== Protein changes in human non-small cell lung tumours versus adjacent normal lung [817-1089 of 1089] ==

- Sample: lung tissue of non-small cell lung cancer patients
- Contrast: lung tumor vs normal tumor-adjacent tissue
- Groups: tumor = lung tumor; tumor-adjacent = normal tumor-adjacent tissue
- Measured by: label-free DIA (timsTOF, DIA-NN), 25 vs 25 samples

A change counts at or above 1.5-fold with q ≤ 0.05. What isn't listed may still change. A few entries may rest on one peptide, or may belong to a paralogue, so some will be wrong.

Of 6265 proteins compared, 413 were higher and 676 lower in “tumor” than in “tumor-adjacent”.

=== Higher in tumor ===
SRP72 (Signal recognition particle subunit SRP72): 1.5x; NOP16 (Nucleolar protein 16): 1.5x; KIAA2013 (Uncharacterized protein KIAA2013): 1.5x; POLB (DNA polymerase beta): 1.5x; AMPD3 (AMP deaminase 3): 1.5x.

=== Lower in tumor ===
EPN2 (Epsin-2): 1.9x; SGCD (Delta-sarcoglycan): 1.9x; BTN3A3 (Butyrophilin subfamily 3 member A3): 1.9x; ATP11A (Phospholipid-transporting ATPase IH): 1.9x; CTNNB1 (Catenin beta-1): 1.9x; MPRIP (Myosin phosphatase Rho-interacting protein): 1.9x; CNRIP1 (CB1 cannabinoid receptor-interacting protein 1): 1.9x; HDGFL3 (Hepatoma-derived growth factor-related protein 3): 1.9x; PRG4 (Proteoglycan 4): 1.9x; SORBS2 (Sorbin and SH3 domain-containing protein 2): 1.9x; PPP1R12C (Protein phosphatase 1 regulatory subunit 12C): 1.9x; GNG2 (Guanine nucleotide-binding protein G(I)/G(S)/G(O) subunit gamma-2): 1.9x; GNB1 (Guanine nucleotide-binding protein G(I)/G(S)/G(T) subunit beta-1): 1.9x; RHOB (Rho-related GTP-binding protein RhoB): 1.9x; ADD3 (Gamma-adducin): 1.9x; ACADS (Short-chain specific acyl-CoA dehydrogenase, mitochondrial): 1.9x; ARHGEF10 (Rho guanine nucleotide exchange factor 10): 1.8x; RMDN3 (Regulator of microtubule dynamics protein 3): 1.8x; INPP5K (Inositol polyphosphate 5-phosphatase K): 1.8x; ACAA2 (3-ketoacyl-CoA thiolase, mitochondrial): 1.8x; APOM (Apolipoprotein M): 1.8x.
SPN (Leukosialin): 1.8x; RALA/RALB (Ras-related protein Ral-A): 1.8x; SGCE (Epsilon-sarcoglycan): 1.8x; LYZ (Lysozyme C): 1.8x; CD99 (CD99 antigen): 1.8x; JAM3 (Junctional adhesion molecule C): 1.8x; PLSCR4 (Phospholipid scramblase 4): 1.8x; TM4SF1 (Transmembrane 4 L6 family member 1): 1.8x; SYNE1 (Nesprin-1): 1.8x; QDPR (Dihydropteridine reductase): 1.8x; NDRG2 (Protein NDRG2): 1.8x; HLA-E (HLA class I histocompatibility antigen, alpha chain E): 1.8x; SERPINA7 (Thyroxine-binding globulin): 1.8x; MYH10/MYH11 (Myosin-10): 1.8x; EPHX1 (Epoxide hydrolase 1): 1.8x; CYSTM1 (Cysteine-rich and transmembrane domain-containing protein 1): 1.8x; ITIH4 (Inter-alpha-trypsin inhibitor heavy chain H4): 1.8x; MYLK (Myosin light chain kinase, smooth muscle): 1.8x; UBAC1 (Ubiquitin-associated domain-containing protein 1): 1.8x; ALDH1A2/ALDH2 (Retinal dehydrogenase 2): 1.8x; MVB12B (Multivesicular body subunit 12B): 1.8x.
SERPINA6 (Corticosteroid-binding globulin): 1.8x; GJA5 (Gap junction alpha-5 protein): 1.8x; ENDOD1 (Endonuclease domain-containing 1 protein): 1.8x; SERPINB6 (Serpin B6): 1.8x; MAP2 (Microtubule-associated protein 2): 1.8x; CFI (Complement factor I): 1.8x; PPM1F (Protein phosphatase 1F): 1.8x; SVIP (Small VCP/p97-interacting protein): 1.8x; PPP2R5A (Serine/threonine-protein phosphatase 2A 56 kDa regulatory subunit alpha isoform): 1.8x; EPX (Eosinophil peroxidase): 1.8x; CRYAB (Alpha-crystallin B chain): 1.8x; LSS (Lanosterol synthase): 1.8x; GSTM5 (Glutathione S-transferase Mu 5): 1.8x; SACM1L (Phosphatidylinositol-3-phosphatase SAC1): 1.8x; CHDH (Choline dehydrogenase, mitochondrial): 1.8x; DDI2 (Protein DDI1 homolog 2): 1.8x; TMOD2 (Tropomodulin-2): 1.8x; LRG1 (Leucine-rich alpha-2-glycoprotein): 1.8x; PXN (Paxillin): 1.8x; SERPING1 (Plasma protease C1 inhibitor): 1.8x; YES1 (Tyrosine-protein kinase Yes): 1.8x.
AGT (Angiotensinogen): 1.8x; VAMP2/VAMP3 (Vesicle-associated membrane protein 2): 1.8x; VCL (Vinculin): 1.8x; SPON1 (Spondin-1): 1.8x; SH3D19 (SH3 domain-containing protein 19): 1.7x; HAGH (Hydroxyacylglutathione hydrolase, mitochondrial): 1.7x; DNPEP (Aspartyl aminopeptidase): 1.7x; PLXND1 (Plexin-D1): 1.7x; CSRP1 (Cysteine and glycine-rich protein 1): 1.7x; TMBIM1 (Protein lifeguard 3): 1.7x; TRPV2 (Transient receptor potential cation channel subfamily V member 2): 1.7x; BDH2 (Dehydrogenase/reductase SDR family member 6): 1.7x; NCALD (Neurocalcin-delta): 1.7x; KIT (Mast/stem cell growth factor receptor Kit): 1.7x; NIPSNAP3B/NIPSNAP3A (Protein NipSnap homolog 3B): 1.7x; GCHFR (GTP cyclohydrolase 1 feedback regulatory protein): 1.7x; ITGA9 (Integrin alpha-9): 1.7x; ARHGEF17 (Rho guanine nucleotide exchange factor 17): 1.7x; MAMDC2 (MAM domain-containing protein 2): 1.7x; C4A/C4B (Complement C4-A): 1.7x; DTNB/DTNA (Dystrobrevin beta): 1.7x.
PPP1R12B (Protein phosphatase 1 regulatory subunit 12B): 1.7x; HMBS (Porphobilinogen deaminase): 1.7x; ORM2 (Alpha-1-acid glycoprotein 2): 1.7x; CAPN2 (Calpain-2 catalytic subunit): 1.7x; TTR (Transthyretin): 1.7x; APOC1 (Apolipoprotein C-I): 1.7x; NID2 (Nidogen-2): 1.7x; PNPLA6 (Patatin-like phospholipase domain-containing protein 6): 1.7x; FAS (Tumor necrosis factor receptor superfamily member 6): 1.7x; TMOD3 (Tropomodulin-3): 1.7x; KCTD12 (BTB/POZ domain-containing protein KCTD12): 1.7x; ORM1 (Alpha-1-acid glycoprotein 1): 1.7x; HLA-DRA (HLA class II histocompatibility antigen, DR alpha chain): 1.7x; PLAC9 (Placenta-specific protein 9): 1.7x; TM7SF2 (Delta(14)-sterol reductase TM7SF2): 1.7x; AZGP1 (Zinc-alpha-2-glycoprotein): 1.7x; HIP1 (Huntingtin-interacting protein 1): 1.7x; ACSF2 (Medium-chain acyl-CoA ligase ACSF2, mitochondrial): 1.7x; ALDH6A1 (Methylmalonate-semialdehyde/malonate-semialdehyde dehydrogenase [acylating], mitochondrial): 1.7x; MSN (Moesin): 1.7x; LGALSL (Galectin-related protein): 1.7x.
PRKAR2A (cAMP-dependent protein kinase type II-alpha regulatory subunit): 1.7x; HPGDS (Hematopoietic prostaglandin D synthase): 1.7x; KNG1 (Kininogen-1): 1.7x; FCGRT (IgG receptor FcRn large subunit p51): 1.7x; SLC25A20 (Mitochondrial carnitine/acylcarnitine carrier protein): 1.7x; FLRT3 (Leucine-rich repeat transmembrane protein FLRT3): 1.7x; FRY (Protein furry homolog): 1.7x; GRK5/GRK6 (G protein-coupled receptor kinase 5): 1.7x; HSD17B11 (Estradiol 17-beta-dehydrogenase 11): 1.7x; RAP1B/RAP1A (Ras-related protein Rap-1b): 1.7x; ACAT1 (Acetyl-CoA acetyltransferase, mitochondrial): 1.7x; SERPINC1 (Antithrombin-III): 1.7x; HYI (Putative hydroxypyruvate isomerase): 1.7x; ALDH3A2 (Aldehyde dehydrogenase family 3 member A2): 1.7x; PON1 (Serum paraoxonase/arylesterase 1): 1.7x; DUOX1 (Dual oxidase 1): 1.7x; ATP1B1 (Sodium/potassium-transporting ATPase subunit beta-1): 1.7x; TSPAN15 (Tetraspanin-15): 1.7x; PDLIM1 (PDZ and LIM domain protein 1): 1.7x; PEBP1 (Phosphatidylethanolamine-binding protein 1): 1.7x; F13B (Coagulation factor XIII B chain): 1.7x.
ATP2B1/ATP2B4/ATP2B3 (Plasma membrane calcium-transporting ATPase 1): 1.7x; SYNPO (Synaptopodin): 1.7x; GIMAP5 (GTPase IMAP family member 5): 1.7x; CPN2 (Carboxypeptidase N subunit 2): 1.7x; HSPG2 (Basement membrane-specific heparan sulfate proteoglycan core protein): 1.7x; MPP1 (55 kDa erythrocyte membrane protein): 1.7x; F12 (Coagulation factor XII): 1.7x; TLN1 (Talin-1): 1.7x; STBD1 (Starch-binding domain-containing protein 1): 1.7x; TF (Serotransferrin): 1.7x; APOA4 (Apolipoprotein A-IV): 1.7x; NRM (Nurim): 1.7x; ACSS2 (Acetyl-coenzyme A synthetase, cytoplasmic): 1.7x; PTGDS (Prostaglandin-H2 D-isomerase): 1.7x; DNASE1L1 (Deoxyribonuclease-1-like 1): 1.7x; PURA (Transcriptional activator protein Pur-alpha): 1.7x; TNFAIP8L3 (Tumor necrosis factor alpha-induced protein 8-like protein 3): 1.7x; RAB8B (Ras-related protein Rab-8B): 1.7x; BTD (Biotinidase): 1.7x; VAT1 (Synaptic vesicle membrane protein VAT-1 homolog): 1.7x; COBLL1 (Cordon-bleu protein-like 1): 1.6x.
ENTPD1 (Ectonucleoside triphosphate diphosphohydrolase 1): 1.6x; CD9 (CD9 antigen): 1.6x; DAB2IP (Disabled homolog 2-interacting protein): 1.6x; NEXN (Nexilin): 1.6x; PTPRA (Receptor-type tyrosine-protein phosphatase alpha): 1.6x; CTNNA1 (Catenin alpha-1): 1.6x; KLKB1 (Plasma kallikrein): 1.6x; LIPA (Lysosomal acid lipase/cholesteryl ester hydrolase): 1.6x; ROCK2/ROCK1 (Rho-associated protein kinase 2): 1.6x; SORT1 (Sortilin): 1.6x; PACSIN3 (Protein kinase C and casein kinase substrate in neurons protein 3): 1.6x; MECP2 (Methyl-CpG-binding protein 2): 1.6x; TOM1L2 (TOM1-like protein 2): 1.6x; BCAT2 (Branched-chain-amino-acid aminotransferase, mitochondrial): 1.6x; ALOX5AP (Arachidonate 5-lipoxygenase-activating protein): 1.6x; ABI2 (Abl interactor 2): 1.6x; IFI30 (Gamma-interferon-inducible lysosomal thiol reductase): 1.6x; STX3 (Syntaxin-3): 1.6x; PRKCA (Protein kinase C alpha type): 1.6x; OGDH/OGDHL (2-oxoglutarate dehydrogenase complex component E1): 1.6x; GSTM3/GSTM2/GSTM5 (Glutathione S-transferase Mu 3): 1.6x.
RNF123 (E3 ubiquitin-protein ligase RNF123): 1.6x; ASL (Argininosuccinate lyase): 1.6x; WARS1 (Tryptophan--tRNA ligase, cytoplasmic): 1.6x; SRGN (Serglycin): 1.6x; PACSIN2 (Protein kinase C and casein kinase substrate in neurons protein 2): 1.6x; IVD (Isovaleryl-CoA dehydrogenase, mitochondrial): 1.6x; CD46 (Membrane cofactor protein): 1.6x; IFT70B (Intraflagellar transport protein 70B): 1.6x; CPN1 (Carboxypeptidase N catalytic chain): 1.6x; ERG28 (Ergosterol biosynthetic protein 28 homolog): 1.6x; MTCH1 (Mitochondrial carrier homolog 1): 1.6x; STX12 (Syntaxin-12): 1.6x; RIPOR1 (Rho family-interacting cell polarization regulator 1): 1.6x; MAPKAPK5 (MAP kinase-activated protein kinase 5): 1.6x; CP (Ceruloplasmin): 1.6x; FYCO1 (FYVE and coiled-coil domain-containing protein 1): 1.6x; SERPINA1 (Alpha-1-antitrypsin): 1.6x; ASRGL1 (Isoaspartyl peptidase/L-asparaginase): 1.6x; LAMA2 (Laminin subunit alpha-2): 1.6x; NRP1 (Neuropilin-1): 1.6x; ARHGEF12 (Rho guanine nucleotide exchange factor 12): 1.6x.
CYGB (Cytoglobin): 1.6x; HLA-DPB1 (HLA class II histocompatibility antigen, DP beta 1 chain): 1.6x; EZR/MSN/RDX (Ezrin): 1.6x; NECTIN2 (Nectin-2): 1.6x; LRRC57 (Leucine-rich repeat-containing protein 57): 1.6x; ODF2 (Outer dense fiber protein 2): 1.6x; ALDH5A1 (Succinate-semialdehyde dehydrogenase, mitochondrial): 1.6x; SSPN (Sarcospan): 1.6x; TBC1D24 (TBC1 domain family member 24): 1.6x; SUOX (Sulfite oxidase, mitochondrial): 1.6x; TK2 (Thymidine kinase 2, mitochondrial): 1.6x; ALCAM (CD166 antigen): 1.6x; ANXA1 (Annexin A1): 1.6x; WBP2 (WW domain-binding protein 2): 1.6x; GNAS (Guanine nucleotide-binding protein G(s) subunit alpha isoforms short): 1.6x; GLIPR2 (Golgi-associated plant pathogenesis-related protein 1): 1.6x; LTA4H (Leukotriene A-4 hydrolase): 1.6x; PRKCI/PRKCZ (Protein kinase C iota type): 1.6x; ABHD14B (Putative protein-lysine deacylase ABHD14B): 1.6x; ZYX (Zyxin): 1.6x; EPHX2 (Bifunctional epoxide hydrolase 2): 1.6x.
ECHDC3 (Enoyl-CoA hydratase domain-containing protein 3, mitochondrial): 1.6x; YAP1 (Transcriptional coactivator YAP1): 1.6x; PEAK1 (Inactive tyrosine-protein kinase PEAK1): 1.6x; MACROD1 (ADP-ribose glycohydrolase MACROD1): 1.6x; SIDT2 (SID1 transmembrane family member 2): 1.6x; CPNE2 (Copine-2): 1.6x; NIBAN2 (Protein Niban 2): 1.6x; RALGAPA2 (Ral GTPase-activating protein subunit alpha-2): 1.6x; PLSCR3 (Phospholipid scramblase 3): 1.6x; ANXA4 (Annexin A4): 1.6x; ARVCF (Splicing regulator ARVCF): 1.6x; CELF2 (CUGBP Elav-like family member 2): 1.6x; NUMB (Protein numb homolog): 1.6x; MTM1 (Myotubularin): 1.6x; RDH13 (Retinol dehydrogenase 13): 1.6x; LCK/FYN/YES1/… (Tyrosine-protein kinase Lck): 1.6x; TSTD1 (Thiosulfate:glutathione sulfurtransferase): 1.6x; CFB (Complement factor B): 1.6x; SDR16C5 (Epidermal retinol dehydrogenase 2): 1.6x; RTN1 (Reticulon-1): 1.6x; ITGB6 (Integrin beta-6): 1.6x.
APPL1 (DCC-interacting protein 13-alpha): 1.6x; AFM (Afamin): 1.6x; NCK2 (Cytoplasmic protein NCK2): 1.6x; KGD4 (Alpha-ketoglutarate dehydrogenase component 4): 1.5x; MXRA7 (Matrix-remodeling-associated protein 7): 1.5x; ARHGAP18 (Rho GTPase-activating protein 18): 1.5x; LANCL1 (Glutathione S-transferase LANCL1): 1.5x; STING1 (Stimulator of interferon genes protein): 1.5x; PCBD2 (Pterin-4-alpha-carbinolamine dehydratase 2): 1.5x; CD74 (HLA class II histocompatibility antigen gamma chain): 1.5x; TSC22D1 (TSC22 domain family protein 1): 1.5x; GSTT1 (Glutathione S-transferase theta-1): 1.5x; PTGR3 (Prostaglandin reductase 3): 1.5x; LMNB2 (Lamin-B2): 1.5x; HEBP1 (Heme-binding protein 1): 1.5x; DIAPH2 (Protein diaphanous homolog 2): 1.5x; APOA1 (Apolipoprotein A-I): 1.5x; ALOX15B (Polyunsaturated fatty acid lipoxygenase ALOX15B): 1.5x; CALM1/CALM2/CALM3 (Calmodulin-1): 1.5x; TBCEL (Tubulin-specific chaperone cofactor E-like protein): 1.5x; TMEM245 (Transmembrane protein 245): 1.5x.
ACOX2 (Peroxisomal acyl-coenzyme A oxidase 2): 1.5x; AUH (Methylglutaconyl-CoA hydratase, mitochondrial): 1.5x; CAPNS1 (Calpain small subunit 1): 1.5x; PIEZO1 (Piezo-type mechanosensitive ion channel component 1): 1.5x; MPST (3-mercaptopyruvate sulfurtransferase): 1.5x; THEM6 (Protein THEM6): 1.5x; COQ7 (NADPH-dependent 3-demethoxyubiquinone 3-hydroxylase, mitochondrial): 1.5x; CTDSP1 (Carboxy-terminal domain RNA polymerase II polypeptide A small phosphatase 1): 1.5x; CTNNA2/CTNNA1 (Catenin alpha-2): 1.5x; CARMIL1 (F-actin-uncapping protein LRRC16A): 1.5x; GNG5 (Guanine nucleotide-binding protein G(I)/G(S)/G(O) subunit gamma-5): 1.5x; STXBP2 (Syntaxin-binding protein 2): 1.5x; GIT1 (ARF GTPase-activating protein GIT1): 1.5x; CDIPT (CDP-diacylglycerol--inositol 3-phosphatidyltransferase): 1.5x; AAMDC (Mth938 domain-containing protein): 1.5x; SPECC1L (Cytospin-A): 1.5x.